== Drosophila melanogaster uri (Unconventional prefoldin RPB5 interactor-like protein) ==

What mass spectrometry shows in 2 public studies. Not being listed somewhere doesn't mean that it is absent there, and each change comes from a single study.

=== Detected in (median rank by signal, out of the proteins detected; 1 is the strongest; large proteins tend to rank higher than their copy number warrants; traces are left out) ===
testis [rank 3600 of 5700 (1 study)]

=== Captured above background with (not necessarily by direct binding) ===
anti-Myc immunoprecipitates from Drosophila melanogaster S2 cells | Myc::Ecd wild-type pull-down vs mock | 43-fold (n=4)
anti-Myc immunoprecipitates from Drosophila melanogaster S2 cells | Myc::Ecd del34 pull-down vs mock | 49-fold (n=4)